**I79_011695, Peptidylprolyl isomerase, Cricetulus griseus [G3HLV1]**

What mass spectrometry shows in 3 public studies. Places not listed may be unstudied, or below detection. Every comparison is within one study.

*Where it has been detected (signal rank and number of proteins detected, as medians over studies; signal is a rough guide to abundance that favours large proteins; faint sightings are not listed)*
CHO cells — rank 330 of 1100 (1 study)
V79 cells — rank 880 of 2200 (1 study)

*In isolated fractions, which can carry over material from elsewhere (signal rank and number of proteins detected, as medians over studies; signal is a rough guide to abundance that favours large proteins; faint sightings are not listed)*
CHO cells, subcellular fractions pooled — rank 570 of 4600 (1 study)